## Gallus gallus ATP5D ATP synthase F1 subunit delta [A0A1D5NW93]

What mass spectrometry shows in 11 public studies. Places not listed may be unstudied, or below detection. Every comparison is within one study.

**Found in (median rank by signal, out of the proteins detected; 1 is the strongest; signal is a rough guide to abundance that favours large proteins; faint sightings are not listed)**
liver  no. 250 of 3300 (2 studies, 180 to 320)
chondrogenic micromass culture  no. 400 of 5900 (1 study)
brain  no. 430 of 6300 (1 study)
DT40 cells  no. 760 of 5100 (2 studies, 190 to 1300)
midbrain  no. 2300 of 5800 (1 study)
embryonic fibroblasts  no. 1400 of 2300 (1 study)
bursa of Fabricius (Gallus gallus with Reticuloendotheliosis virus)  no. 3600 of 5600 (1 study)

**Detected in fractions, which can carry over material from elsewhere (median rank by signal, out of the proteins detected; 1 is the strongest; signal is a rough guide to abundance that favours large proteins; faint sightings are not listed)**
pectoralis major muscle, sarcoplasmic reticulum  no. 150 of 1700 (1 study)

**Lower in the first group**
chondrogenic micromass cultures from chicken embryonic limb bud chondroprogenitor cells; day 15 vs day 1 of chondrogenic culture: 4.8× (n=3)
chondrogenic micromass cultures from chicken embryonic limb bud chondroprogenitor cells; day 6 vs day 1 of chondrogenic culture: 3.4× (n=3)

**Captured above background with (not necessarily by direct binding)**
pull-downs of centriolar satellites from sucrose gradient fractions of chicken DT40 cells expressing PCM1-GFP; anti-GFP pull-down of PCM1-GFP vs IgG control pull-down: 21× (n=5)

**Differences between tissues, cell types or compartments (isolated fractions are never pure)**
Gallus gallus embryo cells; migrasomes (trypsin) vs cell body: 3.1× higher (n=2)